# Polar metabolites in conditioned medium from primary human ventricular cardiac fibroblasts under vehicle control

Primary ventricular cardiac fibroblasts, obtained commercially from adult heart explants, were grown to confluence and given vehicle for 24 hours. They served as the control for treatment with the inflammatory cytokine IL-1β. The culture medium was then collected and about 300 polar metabolites were measured by targeted mass spectrometry.

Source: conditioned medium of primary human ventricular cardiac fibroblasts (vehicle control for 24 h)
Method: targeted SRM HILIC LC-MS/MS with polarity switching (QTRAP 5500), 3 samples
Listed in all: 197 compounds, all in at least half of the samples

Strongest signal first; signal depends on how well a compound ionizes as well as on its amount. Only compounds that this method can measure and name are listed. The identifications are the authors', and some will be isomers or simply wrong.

Rank	Molecule	Found in
1	Choline	3/3
2	Nicotinamide	3/3
3	Leucine or Isoleucine	3/3
4	Glutamine	3/3
5	Histidine	3/3
6	Dimethylglycine	3/3
7	Arginine	3/3
8	Lactic acid	3/3
9	Proline	3/3
10	Threonine	3/3
11	Serine	3/3
12	Citric acid or Isocitric acid	3/3
13	myo-Inositol	3/3
14	Phenylalanine	3/3
15	Glutamic acid	3/3
16	Tryptophan	3/3
17	Pipecolic acid	3/3
18	Citric acid	3/3
19	Asparagine	3/3
20	2-Oxoglutaric acid	3/3
21	Glycerophosphocholine	3/3
22	Cystine	3/3
23	Alanine	3/3
24	Lysine	3/3
25	Sarcosine	3/3
26	Aspartic acid	3/3
27	Valine	3/3
28	Ascorbic acid	3/3
29	Kynurenic acid	3/3
30	Citrulline	3/3
31	Tyrosine	3/3
32	Glucosamine	3/3
33	Methionine	3/3
34	Pyridoxine	3/3
35	Betaine	3/3
36	Pyroglutamic acid	3/3
37	Hydroxyphenylpyruvic acid	3/3
38	Glyceric acid	3/3
39	Pantothenic acid	3/3
40	S-Ribosylhomocysteine	3/3
41	Aminoadipic acid	3/3
42	Hydroxyisocaproic acid	3/3
43	2-Hydroxyglutaric acid	3/3
44	Imidazoleacetic acid	3/3
45	Creatine	3/3
46	Fumaric acid	3/3
47	S-Methylcysteine or Adenine	3/3
48	Guanidoacetic acid	3/3
49	2-Oxoisovaleric acid	3/3
50	Itaconic acid	3/3
51	Maleic acid	3/3
52	Indole-3-carboxylic acid	3/3
53	Cytosine	3/3
54	Malic acid	3/3
55	Citraconic acid or Itaconic acid	3/3
56	Methylmalonic acid	3/3
57	Phosphocreatine	3/3
58	Nicotinic acid	3/3
59	Succinic acid	3/3
60	Xanthurenic acid	3/3
61	Inosine	3/3
62	Dimethylarginine	3/3
63	Oxaloacetic acid	3/3
64	Citramalic acid	3/3
65	Purine	3/3
66	Phenyllactic acid	3/3
67	Urea	3/3
68	Carbamoyl phosphate	3/3
69	Ornithine	3/3
70	N-Acetylalanine	3/3
71	Gluconic acid	3/3
72	Carnitine	3/3
73	2-Oxobutanoic acid	3/3
74	Dihydroorotic acid	3/3
75	Adenylosuccinic acid	3/3
76	Cysteine	3/3
77	Aconitic acid	3/3
78	Glycerol 3-phosphate	3/3
79	Taurodeoxycholic acid	3/3
80	Sedoheptulose 1,7-bisphosphate	3/3
81	Spermidine	3/3
82	4-Hydroxybenzoic acid	3/3
83	Pyruvic acid	3/3
84	Hydroxyphenylacetic acid	3/3
85	2,3-Dihydroxybenzoic acid	3/3
86	Acetoacetic acid	3/3
87	Methionine sulfoxide	3/3
88	2-Deoxyglucose 6-phosphate	3/3
89	cAMP	3/3
90	N-Acetylglutamic acid	3/3
91	Quinolinic acid	3/3
92	Uracil	3/3
93	Glycolic acid	3/3
94	Phenylpropiolic acid	3/3
95	2-Isopropylmalic acid	3/3
96	Orotic acid	3/3
97	Methylhistidine	3/3
98	Xanthine	3/3
99	Riboflavin	3/3
100	N-Acetylglutamine	3/3
101	Phosphorylcholine	3/3
102	Hexose phosphate	3/3
103	Cholesterol	3/3
104	Betaine aldehyde	3/3
105	Biotin	3/3
106	Indoleacrylic acid	3/3
107	Argininosuccinic acid	3/3
108	Cytidine	3/3
109	CAR 2:0	3/3
110	Atrolactic acid	3/3
111	Pyrophosphate	3/3
112	Glutathione disulfide	3/3
113	Glucose 1-phosphate	3/3
114	Erythrose 4-phosphate	3/3
115	Taurine	3/3
116	Indole	3/3
117	Acetylphosphate	2/3
118	Homocysteic acid	3/3
119	Glutathione	3/3
120	Glucose 6-phosphate	2/3
121	Cholesterol sulfate	3/3
122	Fructose 1,6-bisphosphate	3/3
123	4-Pyridoxic acid	3/3
124	4-Aminobenzoic acid	3/3
125	2-Dehydrogluconic acid	3/3
126	Hydroxyproline	3/3
127	Creatinine	3/3
128	Flavone	3/3
129	Homoserine	3/3
130	N-Acetylornithine	3/3
131	Allantoin	3/3
132	Anthranilic acid	3/3
133	N-Acetylglucosamine 1-phosphate	3/3
134	Cystathionine	3/3
135	Folic acid	3/3
136	Glyoxylic acid	3/3
137	S-Adenosylhomocysteine	3/3
138	Putrescine	2/3
139	2-Oxohexanoic acid	3/3
140	7-Methylguanosine	3/3
141	3-Hydroxybutyric acid	3/3
142	Uridine	3/3
143	3-Methylphenylacetic acid	3/3
144	Phenylpyruvic acid	3/3
145	2-Oxo-4-methylthiobutanoic acid	3/3
146	Cholic acid	3/3
147	3-Phosphoglyceric acid	3/3
148	Ribose phosphate	3/3
149	N-Acetylspermine	3/3
150	Homocysteine	3/3
151	1,3-Bisphosphoglyceric acid	3/3
152	Guanine	3/3
153	N6-Acetyllysine	3/3
154	N-Acetylputrescine	2/3
155	Xanthosine	3/3
156	Acetyllysine	3/3
157	Adenosine	3/3
158	2-Aminooctanoic acid	3/3
159	Isocitric acid	3/3
160	Dihydroxyacetone phosphate	3/3
161	CDP	3/3
162	6-Phosphogluconolactone	3/3
163	Orotidine 5'-phosphate	2/3
164	Dehydroascorbic acid	3/3
165	Nicotinamide riboside	3/3
166	Gluconolactone	3/3
167	Deoxyguanosine	3/3
168	dGTP	3/3
169	dTMP	3/3
170	Methylnicotinamide	3/3
171	1-Methyladenosine	3/3
172	Dephospho-CoA	2/3
173	NMN	3/3
174	Cysteine sulfinic acid	3/3
175	Kynurenine	2/3
176	Hypoxanthine	3/3
177	UTP	3/3
178	6-Phosphogluconic acid	2/3
179	Thymine	2/3
180	O-Acetylserine	2/3
181	Guanosine	2/3
182	Fructose 6-phosphate	2/3
183	Pyridoxamine	2/3
184	dGDP	2/3
185	Glyceraldehyde 3-phosphate	2/3
186	2,3-Bisphosphoglyceric acid	2/3
187	Deoxyinosine	2/3
188	4-Phosphopantothenic acid	2/3
189	Farnesyl pyrophosphate	2/3
190	Deoxyribose phosphate	2/3
191	Spermine	2/3
192	5-Methoxytryptophan	2/3
193	Uric acid	2/3
194	5'-Methylthioadenosine	2/3
195	Phosphoserine	2/3
196	GTP	2/3
197	Deoxyadenosine	2/3

Choline, nicotinamide and amino acids such as leucine/isoleucine, glutamine, histidine and arginine lead the list. These are standard ingredients of fibroblast growth medium, so the profile largely reflects the medium after 24 hours of conditioning, not only what the cells released. Lactic acid, a typical product of cultured cells, is also prominent.